# Schizosaccharomyces pombe mpg1 (Mannose-1-phosphate guanyltransferase) [O74484]

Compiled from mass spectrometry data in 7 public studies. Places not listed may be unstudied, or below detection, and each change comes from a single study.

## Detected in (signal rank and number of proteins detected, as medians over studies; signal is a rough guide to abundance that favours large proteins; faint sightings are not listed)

cultured cells — rank 360 of 1800 (4 studies, 280 to 520)

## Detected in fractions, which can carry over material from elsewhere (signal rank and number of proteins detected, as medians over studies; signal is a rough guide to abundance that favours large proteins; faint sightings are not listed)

cultured cells, culture medium — rank 590 of 2800 (1 study)

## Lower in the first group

Schizosaccharomyces pombe whole-cell lysates | phosphate-free medium for 24 h vs before starvation | 1.5-fold

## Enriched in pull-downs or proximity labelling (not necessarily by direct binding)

anti-GFP pull-downs from Schizosaccharomyces pombe cells | Epe1-GFP pull-down vs untagged control | 2.1-fold (n=3)